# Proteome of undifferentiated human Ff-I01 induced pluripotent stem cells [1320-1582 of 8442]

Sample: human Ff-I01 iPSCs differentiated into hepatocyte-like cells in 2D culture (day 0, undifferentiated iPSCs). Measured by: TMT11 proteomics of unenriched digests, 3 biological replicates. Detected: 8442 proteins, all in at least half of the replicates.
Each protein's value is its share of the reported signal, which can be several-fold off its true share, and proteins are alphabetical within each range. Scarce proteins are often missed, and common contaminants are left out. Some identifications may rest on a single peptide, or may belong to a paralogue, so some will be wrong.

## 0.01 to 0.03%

| gene | description |
| --- | --- |
| AARSD1 | Alanyl-tRNA editing protein Aarsd1 |
| ABCF2 | ATP-binding cassette sub-family F member 2 |
| ACOT9 | Acyl-coenzyme A thioesterase 9, mitochondrial |
| ACY1 | Aminoacylase-1 |
| AGO2 | Protein argonaute-2 |
| AIMP2 | Aminoacyl tRNA synthase complex-interacting multifunctional protein 2 |
| AK4 | Adenylate kinase 4, mitochondrial |
| ALDH16A1 | Aldehyde dehydrogenase family 16 member A1 |
| ALDH4A1 | Delta-1-pyrroline-5-carboxylate dehydrogenase, mitochondrial |
| AP2A2 | AP-2 complex subunit alpha-2 |
| AP3M1 | AP-3 complex subunit mu-1 |
| APOE | Apolipoprotein E |
| AQR | RNA helicase aquarius |
| ARF5 | ADP-ribosylation factor 5 |
| ARHGEF2 | Rho guanine nucleotide exchange factor 2 |
| ARID2 | AT-rich interactive domain-containing protein 2 |
| ARID3B | AT-rich interactive domain-containing protein 3B |
| ARIH1 | E3 ubiquitin-protein ligase ARIH1 |
| ARMC6 | Armadillo repeat-containing protein 6 |
| ARPC4 | Actin-related protein 2/3 complex subunit 4 |
| ARPC5 | Actin-related protein 2/3 complex subunit 5 |
| ASCC3 | Activating signal cointegrator 1 complex subunit 3 |
| ASH2L | Set1/Ash2 histone methyltransferase complex subunit ASH2 |
| ASS1 | Argininosuccinate synthase |
| ATP1B1 | Sodium/potassium-transporting ATPase subunit beta-1 |
| ATP1B3 | Sodium/potassium-transporting ATPase subunit beta-3 |
| BANF1 | Barrier-to-autointegration factor |
| BASP1 | Brain acid soluble protein 1 |
| BAX | Apoptosis regulator BAX |
| BDH2 | Dehydrogenase/reductase SDR family member 6 |
| BLVRA | Biliverdin reductase A |
| BOD1L1 | Biorientation of chromosomes in cell division protein 1-like 1 |
| BRIX1 | Ribosome biogenesis protein BRX1 homolog |
| CAPNS1 | Calpain small subunit 1 |
| CASK | Peripheral plasma membrane protein CASK |
| CCDC25 | Coiled-coil domain-containing protein 25 |
| CDC123 | Translation initiation factor eIF2 assembly protein |
| CDK5RAP3 | CDK5 regulatory subunit-associated protein 3 |
| CDV3 | Protein CDV3 homolog |
| CENPF | Centromere protein F |
| CHTOP | Chromatin target of PRMT1 protein |
| CIT | Citron Rho-interacting kinase |
| CLIP1 | CAP-Gly domain-containing linker protein 1 |
| COPZ1 | Coatomer subunit zeta-1 |
| CORO7 | Coronin-7 |
| COX6C | Cytochrome c oxidase subunit 6C |
| CPS1 | Carbamoyl-phosphate synthase [ammonia], mitochondrial |
| CPSF7 | Cleavage and polyadenylation specificity factor subunit 7 |
| CSNK2A2 | Casein kinase II subunit alpha' |
| CTH | Cystathionine gamma-lyase |
| CTPS2 | CTP synthase 2 |
| CTR9 | RNA polymerase-associated protein CTR9 homolog |
| CUL1 | Cullin-1 |
| CUL2 | Cullin-2 |
| CXADR | Coxsackievirus and adenovirus receptor |
| CYCS | Cytochrome c |
| DAP3 | Small ribosomal subunit protein mS29 |
| DCTPP1 | dCTP pyrophosphatase 1 |
| DDOST | Dolichyl-diphosphooligosaccharide--protein glycosyltransferase 48 kDa subunit |
| DDX20 | Probable ATP-dependent RNA helicase DDX20 |
| DDX39A | ATP-dependent RNA helicase DDX39A |
| DDX41 | Probable ATP-dependent RNA helicase DDX41 |
| DDX47 | Probable ATP-dependent RNA helicase DDX47 |
| DDX50 | ATP-dependent RNA helicase DDX50 |
| DDX54 | ATP-dependent RNA helicase DDX54 |
| DDX56 | Probable ATP-dependent RNA helicase DDX56 |
| DECR1 | 2,4-dienoyl-CoA reductase [(3E)-enoyl-CoA-producing], mitochondrial |
| DFFA | DNA fragmentation factor subunit alpha |
| DIS3 | Exosome complex exonuclease RRP44 |
| DNAJC13 | DnaJ homolog subfamily C member 13 |
| DNTTIP2 | Deoxynucleotidyltransferase terminal-interacting protein 2 |
| DPY30 | Protein dpy-30 homolog |
| DSG2 | Desmoglein-2 |
| DYNLL2 | Dynein light chain 2, cytoplasmic |
| EHD1 | EH domain-containing protein 1 |
| EHMT2 | Histone-lysine N-methyltransferase EHMT2 |
| EIF1 | Eukaryotic translation initiation factor 1 |
| EIF2AK4 | eIF-2-alpha kinase GCN2 |
| ELP1 | Elongator complex protein 1 |
| ENY2 | Transcription and mRNA export factor ENY2 |
| EPB41 | Protein 4.1 |
| EPS15L1 | Epidermal growth factor receptor substrate 15-like 1 |
| ESRP1 | Epithelial splicing regulatory protein 1 |
| FAHD2A | Oxaloacetate tautomerase FAHD2A, mitochondrial |
| FANCI | Fanconi anemia group I protein |
| FDXR | NADPH:adrenodoxin oxidoreductase, mitochondrial |
| FGF2 | Fibroblast growth factor 2 |
| FKBP1A | Peptidyl-prolyl cis-trans isomerase FKBP1A |
| FLII | Protein flightless-1 homolog |
| GAR1 | H/ACA ribonucleoprotein complex subunit 1 |
| GCA | Grancalcin |
| GCC2 | GRIP and coiled-coil domain-containing protein 2 |
| GFM1 | Elongation factor G, mitochondrial |
| GINS4 | DNA replication complex GINS protein SLD5 |
| GLYR1 | Cytokine-like nuclear factor N-PAC |
| GNB2 | Guanine nucleotide-binding protein G(I)/G(S)/G(T) subunit beta-2 |
| GOLM1 | Golgi membrane protein 1 |
| GPS1 | COP9 signalosome complex subunit 1 |
| GRHPR | Glyoxylate reductase/hydroxypyruvate reductase |
| GRWD1 | Glutamate-rich WD repeat-containing protein 1 |
| HBS1L | HBS1-like protein |
| HEBP1 | Heme-binding protein 1 |
| HECTD1 | E3 ubiquitin-protein ligase HECTD1 |
| HELLS | Lymphoid-specific helicase |
| HIP1 | Huntingtin-interacting protein 1 |
| HNRNPH2 | Heterogeneous nuclear ribonucleoprotein H2 |
| HNRNPLL | Heterogeneous nuclear ribonucleoprotein L-like |
| HSPA14 | Heat shock 70 kDa protein 14 |
| HSPA6 | Heat shock 70 kDa protein 6 |
| IFT27 | Intraflagellar transport protein 27 homolog |
| IRF2BPL | Probable E3 ubiquitin-protein ligase IRF2BPL |
| ITGAV | Integrin alpha-V |
| KATNAL2 | Katanin p60 ATPase-containing subunit A-like 2 |
| KIF1A | Kinesin-like protein KIF1A |
| KPNA6 | Importin subunit alpha-7 |
| LAMA1 | Laminin subunit alpha-1 |
| LCP1 | Plastin-2 |
| LIMA1 | LIM domain and actin-binding protein 1 |
| LRPAP1 | Alpha-2-macroglobulin receptor-associated protein |
| LSM2 | U6 snRNA-associated Sm-like protein LSm2 |
| LSM4 | U6 snRNA-associated Sm-like protein LSm4 |
| LSS | Lanosterol synthase |
| MAD1L1 | Mitotic spindle assembly checkpoint protein MAD1 |
| MAN2A1 | Alpha-mannosidase 2 |
| MAN2B1 | Lysosomal alpha-mannosidase |
| MAPRE2 | Microtubule-associated protein RP/EB family member 2 |
| MDC1 | Mediator of DNA damage checkpoint protein 1 |
| MESD | LRP chaperone MESD |
| MFN2 | Mitofusin-2 |
| MMUT | Methylmalonyl-CoA mutase, mitochondrial |
| MPHOSPH10 | U3 small nucleolar ribonucleoprotein protein MPP10 |
| MRPL37 | Large ribosomal subunit protein mL37 |
| MRPL44 | Large ribosomal subunit protein mL44 |
| MRPL47 | Large ribosomal subunit protein uL29m |
| MRPS27 | Small ribosomal subunit protein mS27 |
| MRPS35 | Small ribosomal subunit protein mS35 |
| MRPS9 | Small ribosomal subunit protein uS9m |
| MSI1 | RNA-binding protein Musashi homolog 1 |
| MTAP | S-methyl-5-thioadenosine phosphorylase |
| MYEF2 | Myelin expression factor 2 |
| MYG1 | MYG1 exonuclease |
| MYO1C | Unconventional myosin-Ic |
| NAPG | Gamma-soluble NSF attachment protein |
| NCAPH | Condensin complex subunit 2 |
| NDC80 | Kinetochore protein NDC80 homolog |
| NDUFA10 | NADH dehydrogenase [ubiquinone] 1 alpha subcomplex subunit 10, mitochondrial |
| NDUFS2 | NADH dehydrogenase [ubiquinone] iron-sulfur protein 2, mitochondrial |
| NDUFV1 | NADH dehydrogenase [ubiquinone] flavoprotein 1, mitochondrial |
| NEK9 | Serine/threonine-protein kinase Nek9 |
| NNT | NAD(P) transhydrogenase, mitochondrial |
| NOL6 | Nucleolar protein 6 |
| NT5DC2 | 5'-nucleotidase domain-containing protein 2 |
| NUFIP2 | FMR1-interacting protein NUFIP2 |
| NUP62 | Nuclear pore glycoprotein p62 |
| NUP85 | Nuclear pore complex protein Nup85 |
| OXSR1 | Serine/threonine-protein kinase OSR1 |
| P3H1 | Prolyl 3-hydroxylase 1 |
| PAF1 | RNA polymerase II-associated factor 1 homolog |
| PAIP1 | Polyadenylate-binding protein-interacting protein 1 |
| PALM2AKAP2 | PALM2-AKAP2 fusion protein |
| PAWR | PRKC apoptosis WT1 regulator protein |
| PELO | Protein pelota homolog |
| PELP1 | Proline-, glutamic acid- and leucine-rich protein 1 |
| PEPD | Xaa-Pro dipeptidase |
| PGM2 | Phosphopentomutase |
| PIK3C2A | Phosphatidylinositol 4-phosphate 3-kinase C2 domain-containing subunit alpha |
| PIN1 | Peptidyl-prolyl cis-trans isomerase NIMA-interacting 1 |
| PLCB3 | 1-phosphatidylinositol 4,5-bisphosphate phosphodiesterase beta-3 |
| PLEKHA5 | Pleckstrin homology domain-containing family A member 5 |
| PLPBP | Pyridoxal phosphate homeostasis protein |
| PODXL | Podocalyxin |
| POGZ | Pogo transposable element with ZNF domain |
| POLR2H | DNA-directed RNA polymerases I, II, and III subunit RPABC3 |
| POR | NADPH--cytochrome P450 reductase |
| PPIL3 | Peptidyl-prolyl cis-trans isomerase |
| PPIL4 | Peptidyl-prolyl cis-trans isomerase-like 4 |
| PPM1B | Protein phosphatase 1B |
| PPME1 | Protein phosphatase methylesterase 1 |
| PPP2R5D | Serine/threonine-protein phosphatase 2A 56 kDa regulatory subunit delta isoform |
| PPP4R3A | Serine/threonine-protein phosphatase 4 regulatory subunit 3A |
| PPT1 | Palmitoyl-protein thioesterase 1 |
| PPWD1 | Peptidylprolyl isomerase domain and WD repeat-containing protein 1 |
| PRCP | Lysosomal Pro-X carboxypeptidase |
| PRKAR2A | cAMP-dependent protein kinase type II-alpha regulatory subunit |
| PSMD8 | 26S proteasome non-ATPase regulatory subunit 8 |
| PTPN11 | Tyrosine-protein phosphatase non-receptor type 11 |
| PYM1 | Partner of Y14 and mago |
| QKI | KH domain-containing RNA-binding protein QKI |
| QPRT | Nicotinate-nucleotide pyrophosphorylase [carboxylating] |
| RAB3GAP1 | Rab3 GTPase-activating protein catalytic subunit |
| RANBP3 | Ran-binding protein 3 |
| RBM12B | RNA-binding protein 12B |
| RBM17 | Splicing factor 45 |
| RBM22 | Pre-mRNA-splicing factor RBM22 |
| RBM6 | RNA-binding protein 6 |
| RBM8A | RNA-binding protein 8A |
| RFC3 | Replication factor C subunit 3 |
| RNF2 | E3 ubiquitin-protein ligase RING2 |
| RNF40 | E3 ubiquitin-protein ligase BRE1B |
| RPL29 | Large ribosomal subunit protein eL29 |
| RPS6KA1 | Ribosomal protein S6 kinase |
| RRP12 | RRP12-like protein |
| RSU1 | Ras suppressor protein 1 |
| SACM1L | Phosphatidylinositol-3-phosphatase SAC1 |
| SCAF8 | SR-related and CTD-associated factor 8 |
| SCRIB | Protein scribble homolog |
| SDF4 | 45 kDa calcium-binding protein |
| SDHB | Succinate dehydrogenase [ubiquinone] iron-sulfur subunit, mitochondrial |
| SEC23A | Protein transport protein Sec23A |
| SEC23B | Protein transport protein Sec23B |
| SEC24D | Protein transport protein Sec24D |
| SF3A2 | Splicing factor 3A subunit 2 |
| SF3B6 | Splicing factor 3B subunit 6 |
| SLK | STE20-like serine/threonine-protein kinase |
| SLTM | SAFB-like transcription modulator |
| SNRPF | Small nuclear ribonucleoprotein F |
| SNX1 | Sorting nexin-1 |
| SNX5 | Sorting nexin-5 |
| SOD1 | Superoxide dismutase [Cu-Zn] |
| SOD2 | Superoxide dismutase [Mn], mitochondrial |
| SPTBN2 | Spectrin beta chain, non-erythrocytic 2 |
| SRPK1 | SRSF protein kinase 1 |
| SRRM1 | Serine/arginine repetitive matrix protein 1 |
| SRSF4 | Serine/arginine-rich splicing factor 4 |
| STAT3 | Signal transducer and activator of transcription 3 |
| STXBP3 | Syntaxin-binding protein 3 |
| SYAP1 | Synapse-associated protein 1 |
| TCEB1 | Transcription elongation factor B polypeptide 1 |
| TFG | Protein TFG |
| THOC1 | THO complex subunit 1 |
| THOC2 | THO complex subunit 2 |
| TIA1 | Nucleolysin TIA-1 isoform p40 |
| TIMM13 | Mitochondrial import inner membrane translocase subunit Tim13 |
| TKFC | Triokinase/FMN cyclase |
| TM9SF3 | Transmembrane 9 superfamily member 3 |
| TP53I3 | Quinone oxidoreductase PIG3 |
| TRIP13 | Pachytene checkpoint protein 2 homolog |
| TWF2 | Twinfilin-2 |
| TYMS | Thymidylate synthase |
| UBE2D3 | Ubiquitin-conjugating enzyme E2 D3 |
| UBE2E2 | Ubiquitin-conjugating enzyme E2 E2 |
| UBE2V2 | Ubiquitin-conjugating enzyme E2 variant 2 |
| UBFD1 | Ubiquitin domain-containing protein UBFD1 |
| UROD | Uroporphyrinogen decarboxylase |
| USP11 | Ubiquitin carboxyl-terminal hydrolase |
| USP15 | Ubiquitin carboxyl-terminal hydrolase 15 |
| USP39 | U4/U6.U5 tri-snRNP-associated protein 2 |
| USP48 | Ubiquitin carboxyl-terminal hydrolase 48 |
| UTP14A | U3 small nucleolar RNA-associated protein 14 homolog A |
| UTP15 | U3 small nucleolar RNA-associated protein 15 homolog |
| VAC14 | Protein VAC14 homolog |
| VAT1L | Synaptic vesicle membrane protein VAT-1 homolog-like |
| VPS4B | Vacuolar protein sorting-associated protein 4B |
| VRK1 | Serine/threonine-protein kinase VRK1 |
| WDR36 | WD repeat-containing protein 36 |
| WDR5 | WD repeat-containing protein 5 |
| WNK1 | Serine/threonine-protein kinase WNK1 |
| YTHDF3 | YTH domain-containing family protein 3 |
| ZC3HAV1 | Zinc finger CCCH-type antiviral protein 1 |
| ZMYM3 | Zinc finger MYM-type protein 3 |
| ZMYM4 | Zinc finger MYM-type protein 4 |
| ZNF326 | DBIRD complex subunit ZNF326 |
| ZRANB2 | Zinc finger Ran-binding domain-containing protein 2 |